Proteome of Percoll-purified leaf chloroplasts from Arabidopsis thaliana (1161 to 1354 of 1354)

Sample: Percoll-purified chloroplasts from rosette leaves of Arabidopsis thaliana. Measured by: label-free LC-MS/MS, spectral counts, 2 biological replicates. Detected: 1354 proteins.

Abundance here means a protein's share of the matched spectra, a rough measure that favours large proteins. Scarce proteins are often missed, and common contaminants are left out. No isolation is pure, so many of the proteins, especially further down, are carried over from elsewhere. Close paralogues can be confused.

gene	name	abundance (%)	detected_in	annotated_in
CCS1	Cytochrome c biogenesis protein CCS1, chloroplastic	0.015	2/2	plastid and chloroplast
HISN3	1-(5-phosphoribosyl)-5-[(5-phosphoribosylamino)methylideneamino] imidazole-4-carboxamide isomerase HISN3, chloroplastic	0.015	2/2	plastid and chloroplast
AT9943_LOCUS3624	(thale cress) hypothetical protein	0.015	2/2	
At1g02475	Polyketide cyclase/dehydrase and lipid transport superfamily protein	0.015	2/2	
APL3	Glucose-1-phosphate adenylyltransferase large subunit 3, chloroplastic	0.015	2/2	plastid and chloroplast
BT1	Adenine nucleotide transporter BT1, chloroplastic/mitochondrial	0.015	2/2	plastid and chloroplast
GLO2	Glycolate oxidase 2	0.015	2/2	peroxisome
PETJ	Cytochrome c6, chloroplastic	0.015	2/2	plastid and chloroplast
ARASP	Membrane metalloprotease ARASP, chloroplastic	0.015	2/2	plastid and chloroplast
VHA-C	V-type proton ATPase subunit C	0.015	2/2	vacuole
At2g46100	At2g46100	0.015	2/2	
NDK1	Nucleoside diphosphate kinase 1	0.015	2/2	peroxisome and nucleus
RPL6B	Large ribosomal subunit protein eL6y	0.015	2/2	
RIQ2	Transmembrane protein, putative (DUF1118)	0.015	2/2	
APX6	Putative L-ascorbate peroxidase 6	0.015	2/2	
BAM6	Beta-amylase 6	0.015	2/2	cytoplasm
ycf3	Photosystem I assembly protein Ycf3	0.015	2/2	plastid and chloroplast
RPL5A	Large ribosomal subunit protein uL18z	0.015	2/2	cytoplasm and nucleus
PGIP2	Polygalacturonase inhibitor 2	0.014	2/2	secreted and cell wall
At4g05090	Putative 3'(2'),5'-bisphosphate nucleotidase, mitochondrial	0.014	2/2	mitochondrion
F28A21.150	Uncharacterized protein AT4g18740	0.014	2/2	
RPL23A	Large ribosomal subunit protein uL14x/uL14z/uL14y	0.014	2/2	
At5g62840	Phosphoglycerate mutase family protein	0.014	2/2	
MSD1	Superoxide dismutase [Mn] 1, mitochondrial	0.014	2/2	mitochondrion
At4g17560	Large ribosomal subunit protein bL19cz	0.014	2/2	plastid and chloroplast
At1g76140	Prolyl endopeptidase	0.014	2/2	
At5g65250	Transmembrane protein	0.014	2/2	
ISA2	Isoamylase 2, chloroplastic	0.014	2/2	plastid and chloroplast
At2g35800	Putative mitochondrial carrier protein	0.014	2/2	
PHT2-1	Inorganic phosphate transporter 2-1, chloroplastic	0.014	2/2	plastid and chloroplast
LTP1	Non-specific lipid-transfer protein 1	0.014	2/2	secreted and cell wall
At1g15060	(thale cress) hypothetical protein	0.014	2/2	
TIC20-V	Protein TIC 20-v, chloroplastic	0.014	2/2	plastid and chloroplast
LTD	Protein LHCP TRANSLOCATION DEFECT	0.014	2/2	plastid and chloroplast
EMB2799	NAD(P)-binding Rossmann-fold superfamily protein	0.014	2/2	
At5g22580	Stress-response A/B barrel domain-containing protein At5g22580	0.014	2/2	
RPL27	Large ribosomal subunit protein bL27c	0.014	2/2	plastid and chloroplast
DHDPS1	4-hydroxy-tetrahydrodipicolinate synthase 1, chloroplastic	0.014	2/2	plastid and chloroplast
At4g13360	3-hydroxyisobutyryl-CoA hydrolase-like protein 3, mitochondrial	0.014	2/2	mitochondrion
At2g43180	Putative carboxyphosphonoenolpyruvate mutase	0.014	2/2	
ATHX	Thioredoxin X, chloroplastic	0.013	1/2	plastid and chloroplast
AT9943_LOCUS15100	(thale cress) hypothetical protein	0.013	1/2	
EMB2768	Tyrosine--tRNA ligase, chloroplastic/mitochondrial	0.013	1/2	plastid and chloroplast
ADT2	Arogenate dehydratase/prephenate dehydratase 2, chloroplastic	0.013	1/2	plastid and chloroplast
BOLA4	Protein BOLA4, chloroplastic/mitochondrial	0.013	1/2	plastid and chloroplast
At2g41950	At2g41950/T6D20.26	0.013	1/2	
GLXI-LIKE	At5g57040	0.013	1/2	
EMB1865	CRS1 / YhbY (CRM) domain-containing protein	0.013	1/2	
MSRB1	Peptide methionine sulfoxide reductase B1, chloroplastic	0.013	1/2	plastid and chloroplast
Q940Z8	AT5g66550/K1F13_22	0.013	1/2	
APG3	Peptide chain release factor APG3, chloroplastic	0.013	1/2	plastid and chloroplast
At1g02150	Pentatricopeptide repeat-containing protein At1g02150	0.013	1/2	
PPR4	Pentatricopeptide repeat-containing protein At5g04810, chloroplastic	0.013	1/2	plastid and chloroplast
CRR6	Protein CHLORORESPIRATORY REDUCTION 6, chloroplastic	0.013	1/2	plastid and chloroplast
FAD7	sn-2 acyl-lipid omega-3 desaturase (ferredoxin), chloroplastic	0.013	1/2	plastid and chloroplast
At4g34730	Probable ribosome-binding factor A, chloroplastic	0.013	1/2	plastid and chloroplast
AT9943_LOCUS7305	D-ribulose kinase	0.013	1/2	
At1g06510	Uncharacterized protein	0.013	1/2	
AN1_LOCUS26753	fructose-bisphosphatase	0.013	1/2	
C24_LOCUS13065	Dipeptide epimerase	0.013	1/2	
C24_LOCUS9834	Amidohydrolase-related domain-containing protein	0.013	1/2	
A0A5S9WHV1	Uncharacterized protein	0.013	1/2	
CPN60B4	Chaperonin 60 subunit beta 4, chloroplastic	0.013	1/2	plastid and chloroplast
RIBA1	Bifunctional riboflavin biosynthesis protein RIBA 1, chloroplastic	0.013	1/2	plastid and chloroplast
PGM48	Plastoglobule-localized metallopeptidase 48, chloroplastic	0.012	1/2	plastid and chloroplast
At1g61730	Probable transcription factor At1g61730	0.012	1/2	
BXL7	Probable beta-D-xylosidase 7	0.012	1/2	secreted and extracellular space
GEBPL	GLABROUS1 enhancer-binding protein-like	0.012	1/2	nucleus
SCPL34	Serine carboxypeptidase-like 34	0.012	1/2	secreted
RABD2C	Ras-related protein RABD2c	0.012	1/2	cell membrane and Golgi
GLY1	Glycerol-3-phosphate dehydrogenase [NAD(+)] 2, chloroplastic	0.012	1/2	plastid and chloroplast
GNAT5	GCN5-related N-acetyltransferase 5, chloroplastic	0.012	1/2	plastid and chloroplast
GRXC1	Glutaredoxin-C1	0.012	1/2	cytoplasm
AN1_LOCUS24011	tryptophan synthase	0.012	1/2	
RABE1C	Ras-related protein RABE1c	0.012	1/2	Golgi and cell membrane
HMGB2	High mobility group B protein 2	0.012	1/2	nucleus and cytoplasm
ABC1K7	Protein ACTIVITY OF BC1 COMPLEX KINASE 7, chloroplastic	0.012	1/2	plastid and chloroplast
SAR1B	Small COPII coat GTPase SAR1B	0.012	1/2	endoplasmic reticulum and Golgi
AXX17_At2g44630	Uncharacterized protein	0.012	1/2	
RPL22C	Large ribosomal subunit protein eL22y	0.012	1/2	
At3g28290	UPF0496 protein At3g28290	0.011	2/2	membrane
CSD1	Superoxide dismutase [Cu-Zn] 1	0.011	2/2	cytoplasm and cytosol
MAGL2	Alpha/beta-Hydrolases superfamily protein	0.011	2/2	
ndhE	NAD(P)H-quinone oxidoreductase subunit 4L, chloroplastic	0.011	2/2	plastid and chloroplast
LCKB2	Sphingoid long-chain bases kinase 2, mitochondrial	0.011	2/2	mitochondrion
At2g20420	Succinate--CoA ligase [ADP-forming] subunit beta, mitochondrial	0.011	2/2	mitochondrion
RPL10AB	Large ribosomal subunit protein uL1y	0.011	2/2	
ELF5A-2	Eukaryotic translation initiation factor 5A-2	0.011	2/2	cytoplasm and nucleus
GAMMACA2	Gamma carbonic anhydrase 2, mitochondrial	0.011	2/2	mitochondrion
VHA-G1	V-type proton ATPase subunit G1	0.011	2/2	cell membrane and vacuole
AT9943_LOCUS9591	sphingolipid 8-(E/Z)-desaturase	0.011	2/2	
AXX17_At3g36950	Reverse transcriptase zinc-binding domain-containing protein	0.011	2/2	
AN1_LOCUS4779	Calreticulin	0.011	2/2	
AT9943_LOCUS19267	(thale cress) hypothetical protein	0.011	2/2	
C24_LOCUS2574	5'-deoxynucleotidase	0.011	2/2	
AXX17_At1g42740	HON5	0.011	2/2	
AXX17_At1g65690	Nuclear transport factor 2 domain-containing protein	0.011	2/2	
ESV1	Protein EARLY STARVATION 1, chloroplastic	0.011	2/2	plastid and chloroplast
At5g44000	GST C-terminal domain-containing protein	0.011	2/2	
TGD3	Protein TRIGALACTOSYLDIACYLGLYCEROL 3, chloroplastic	0.011	2/2	plastid and chloroplast
HSP70-10	Heat shock 70 kDa protein 10, mitochondrial	0.011	2/2	mitochondrion
At5g27670	Probable histone H2A.5	0.011	2/2	nucleus and chromosome
A_TM021B04.9	A_TM021B04.9 protein	0.011	2/2	
NDPK3	Nucleoside diphosphate kinase III, chloroplastic/mitochondrial	0.011	2/2	plastid and chloroplast
RPL28A	Large ribosomal subunit protein eL28z	0.011	2/2	cytoplasm and nucleus
At1g26550	Peptidyl-prolyl cis-trans isomerase	0.011	2/2	
BG2	Glucan endo-1,3-beta-glucosidase, acidic isoform	0.011	2/2	endoplasmic reticulum and secreted
At1g58270	MATH domain-containing protein	0.011	2/2	
RPL19A	Large ribosomal subunit protein eL19x	0.011	2/2	
AOX4	Ubiquinol oxidase 4, chloroplastic/chromoplastic	0.011	2/2	plastid and chloroplast
DJC76	Chaperone protein dnaJ C76, chloroplastic	0.011	2/2	plastid and chloroplast
At5g50100	Uncharacterized protein At5g50100, chloroplastic	0.011	2/2	plastid and chloroplast
CYS4	Cysteine proteinase inhibitor 4	0.011	2/2	secreted
RPL35D	Large ribosomal subunit protein uL29w	0.011	2/2	
RPL18AB	Large ribosomal subunit protein eL20y	0.011	2/2	
At4g02725	At4g02725	0.011	2/2	
MP3	Probable steroid-binding protein 3	0.011	2/2	nucleus
RPL27B	Large ribosomal subunit protein eL27y	0.011	2/2	
At1g52590	DCC family protein At1g52590, chloroplastic	0.011	2/2	plastid and chloroplast
NUDT14	Nudix hydrolase 14, chloroplastic	0.011	2/2	plastid and chloroplast
RPL17A	Large ribosomal subunit protein uL22z	0.011	2/2	
At3g45770	Enoyl-[acyl-carrier-protein] reductase, mitochondrial	0.011	2/2	mitochondrion
WLIM1	LIM domain-containing protein WLIM1	0.011	2/2	cytoplasm and cytoskeleton
AT9943_LOCUS18924	(thale cress) hypothetical protein	0.011	2/2	
HMA1	Probable cadmium/zinc-transporting ATPase HMA1, chloroplastic	0.011	2/2	plastid and chloroplast
LTO1	Thiol-disulfide oxidoreductase LTO1	0.011	2/2	plastid and chloroplast
RPS15AA	Small ribosomal subunit protein uS8z/uS8w	0.011	2/2	cytoplasm
FHY1	Flavin mononucleotide hydrolase 1, chloroplatic	0.011	2/2	plastid and chloroplast
At3g05625	At3g05625	0.011	2/2	
LQY1	Protein disulfide-isomerase LQY1, chloroplastic	0.011	2/2	plastid and chloroplast
GATC	Glutamyl-tRNA(Gln) amidotransferase subunit C, chloroplastic/mitochondrial	0.011	2/2	mitochondrion and plastid
RPL21A	Large ribosomal subunit protein eL21z/eL21y	0.011	2/2	
TRX3	Thioredoxin H3	0.011	2/2	cytoplasm
HST	Homogentisate solanesyltransferase, chloroplastic	0.011	2/2	plastid and chloroplast
ndhL	NAD(P)H-quinone oxidoreductase subunit L, chloroplastic	0.011	2/2	plastid and chloroplast
AT9943_LOCUS13404	very-long-chain 3-oxoacyl-CoA synthase	0.011	2/2	
AT9943_LOCUS14073	(thale cress) hypothetical protein	0.011	2/2	
C24_LOCUS26895	FAD dependent oxidoreductase domain-containing protein	0.011	2/2	
PER70	Peroxidase 70	0.011	2/2	secreted
MEX1	Maltose excess protein 1, chloroplastic	0.011	2/2	plastid and chloroplast
MORF9	Multiple organellar RNA editing factor 9, chloroplastic	0.011	2/2	plastid and chloroplast
CRRSP38	Cysteine-rich repeat secretory protein 38	0.011	2/2	secreted
ATP1	Probable pterin-4-alpha-carbinolamine dehydratase, chloroplastic	0.011	2/2	plastid and chloroplast
MNB8.2	At5g52960	0.011	2/2	
ALDH5F1	Succinate-semialdehyde dehydrogenase, mitochondrial	0.011	2/2	mitochondrion
ADK1	Adenosine kinase 1	0.011	2/2	
THFS	Formate--tetrahydrofolate ligase	0.011	2/2	
NRP1	Nodulin-related protein 1	0.011	2/2	
SG1	protein SLOW GREEN 1, chloroplastic	0.011	2/2	plastid and chloroplast
CCR4-3	Carbon catabolite repressor protein 4 homolog 3	0.011	2/2	nucleus and cytoplasm
NFS2	Cysteine desulfurase 1, chloroplastic	0.011	2/2	plastid and chloroplast
ALAAT1	Alanine aminotransferase 1, mitochondrial	0.011	2/2	mitochondrion
RBSK	Ribokinase	0.011	2/2	plastid and chloroplast
AT9943_LOCUS20710	(thale cress) hypothetical protein	0.011	2/2	
At4g20750	NAD(P)-binding Rossmann-fold superfamily protein	0.011	2/2	
AN1_LOCUS10198	Tetratricopeptide repeat (TPR)-like superfamily protein	0.011	2/2	
BCA2	Beta carbonic anhydrase 2, chloroplastic	0.011	2/2	plastid and chloroplast
GSTF10	Glutathione S-transferase F10	0.011	2/2	cytoplasm and cytosol
PFK4	ATP-dependent 6-phosphofructokinase 4, chloroplastic	0.011	2/2	plastid and chloroplast
At1g75460	(thale cress) hypothetical protein	0.011	2/2	
CURT1D	Protein CURVATURE THYLAKOID 1D, chloroplastic	0.011	2/2	plastid and chloroplast
rps14	Small ribosomal subunit protein uS14c	0.01	1/2	plastid and chloroplast
AXX17_At5g62260	HPP transmembrane region domain-containing protein	0.01	1/2	
CLPF	Clp protease adapter protein ClpF, chloroplastic	0.01	1/2	plastid and chloroplast
CCaP1	Cytosolic calcium-binding protein 1	0.01	1/2	cytoplasm and cytosol
At3g04650	AT3g04650/F7O18_13	0.01	1/2	
APS3	ATP-sulfurylase 3, chloroplastic	0.01	1/2	plastid and chloroplast
PORA	Protochlorophyllide reductase A, chloroplastic	0.01	1/2	plastid and chloroplast
MS3	5-methyltetrahydropteroyltriglutamate--homocysteine methyltransferase 3, chloroplastic	0.01	1/2	plastid and chloroplast
AK1	Aspartokinase 1, chloroplastic	0.01	1/2	plastid and chloroplast
At1g60000	(thale cress) hypothetical protein	0.01	1/2	
C24_LOCUS25337	Membrane protein YjcL	0.01	1/2	
At1g35340	Lon N-terminal domain-containing protein	0.01	1/2	
AT9943_LOCUS23161	starch synthase	0.01	1/2	
TIC22L	Protein TIC 22-like, chloroplastic	0.01	1/2	plastid and chloroplast
RPL8A	Large ribosomal subunit protein uL2z	0.01	1/2	cytoplasm
P5CSA	Delta-1-pyrroline-5-carboxylate synthase A	0.01	1/2	
At1g77122	At1g77122	0.01	1/2	
GLX2-4	Probable hydroxyacylglutathione hydrolase 2, chloroplastic	0.01	1/2	plastid and chloroplast
HCF107	Protein high chlorophyll fluorescent 107	0.01	1/2	plastid and chloroplast
ALT3	Acyl-acyl carrier protein thioesterase ATL3, chloroplastic	0.01	1/2	plastid and chloroplast
RH22	DEAD-box ATP-dependent RNA helicase 22	0.01	1/2	
RFC3	Protein REGULATOR OF FATTY ACID COMPOSITION 3, chloroplastic	0.01	1/2	plastid and chloroplast
At3g52155	Uncharacterized protein At3g52155, chloroplastic	0.01	1/2	plastid and chloroplast
RBL9	RHOMBOID-like protein 9, chloroplastic	0.01	1/2	plastid and chloroplast
PSRP6	Large ribosomal subunit protein cL38	0.01	1/2	plastid and chloroplast
At5g53850	Probable bifunctional methylthioribulose-1-phosphate dehydratase/enolase-phosphatase E1	0.01	1/2	
CCS	Copper chaperone for superoxide dismutase, chloroplastic/cytosolic	0.01	1/2	plastid and chloroplast
OVA5	Lysine--tRNA ligase, chloroplastic/mitochondrial	0.01	1/2	plastid and chloroplast
F14M2.10	F14M2.10 protein	0.01	1/2	
At3g19810	Large ribosomal RNA subunit accumulation protein YCED homolog 1, chloroplastic	0.01	1/2	plastid and chloroplast
GLUTRBP	Glutamyl-tRNA reductase-binding protein, chloroplastic	0.01	1/2	plastid and chloroplast
ABCF5	ABC transporter F family member 5	0.01	1/2	
GUN4	Tetrapyrrole-binding protein, chloroplastic	0.01	1/2	plastid and chloroplast